**Uncharacterized protein (SH3GL2), Cavia porcellus**

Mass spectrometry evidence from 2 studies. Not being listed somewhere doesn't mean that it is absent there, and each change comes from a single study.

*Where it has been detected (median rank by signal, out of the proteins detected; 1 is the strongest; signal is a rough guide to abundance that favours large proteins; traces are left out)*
- retina; #740 of 6600 (1 study)
- cochlea; #620 of 1300 (1 study)
- choroid; #4200 of 6700 (1 study)